## Rattus norvegicus Syntaxin 16 (Stx16)

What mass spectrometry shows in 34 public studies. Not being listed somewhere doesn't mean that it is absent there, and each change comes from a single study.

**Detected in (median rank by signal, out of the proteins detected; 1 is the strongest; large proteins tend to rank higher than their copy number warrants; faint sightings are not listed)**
neurointermediate lobe of pituitary [no. 2100 of 7400 (2 studies, 1600 to 2600)]
cultured neuronal cells [no. 2000 of 6300 (1 study)]
prostate [no. 1800 of 3900 (1 study)]
brain [no. 1900 of 3900 (3 studies, 1900 to 3300)]
cortical neurons [no. 2200 of 4700 (1 study)]
cerebellum molecular layer [no. 2400 of 5100 (1 study)]
oligodendrocyte precursor cells [no. 2100 of 3400 (1 study)]
frontal cortex [no. 2700 of 5800 (2 studies, 2100 to 3300)]
medial prefrontal cortex [no. 2600 of 4500 (1 study)]
hippocampus [no. 3300 of 6800 (4 studies, 2900 to 3400)]
bone marrow mesenchymal stromal cells [no. 3400 of 7300 (1 study)]
spinal cord [no. 3300 of 6700 (2 studies, 2700 to 3900)]
INS-1E cells [no. 4000 of 10000 (1 study)]
heart left ventricle [no. 2500 of 3900 (1 study)]
kidney tubules [no. 3200 of 5900 (1 study)]
heart [no. 2900 of 4600 (5 studies, 1300 to 4300)]
cerebellar white matter [no. 3200 of 4900 (1 study)]
atrial cardiomyocytes [no. 3000 of 4400 (1 study)]
glomerulus [no. 3700 of 6200 (1 study)]
lung [no. 4700 of 7600 (2 studies, 3500 to 5900)]

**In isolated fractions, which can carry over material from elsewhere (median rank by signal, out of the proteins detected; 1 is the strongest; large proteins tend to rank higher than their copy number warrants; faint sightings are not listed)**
brain, synaptic vesicles [no. 440 of 2300 (2 studies, 310 to 560)]
L6 myoblasts, membranes [no. 1800 of 6200 (1 study)]
INS-1E cells, membranes [no. 2400 of 9300 (1 study)]

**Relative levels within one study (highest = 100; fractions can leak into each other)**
fractions of INS-1E cells: membranes 100, nucleus 53, whole 49, cytoplasm 7

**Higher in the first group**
3 days of differentiation vs undifferentiated myoblasts — membrane-enriched fraction of rat L6 myoblast cell line differentiated into myotubes — 1.4× (n=3)
7-day myotubes vs undifferentiated myoblasts — membrane-enriched fraction of rat L6 myoblast cell line differentiated into myotubes — 1.5× (n=3)

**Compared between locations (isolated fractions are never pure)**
synaptic vesicle fraction vs synaptosome fraction — Rattus norvegicus brain — 37× higher (n=3)
cytoplasm vs total lysate — Rattus norvegicus INS-1E cells — 8.4× lower (n=3)
membrane fraction vs total lysate — Rattus norvegicus INS-1E cells — 1.6× higher (n=3)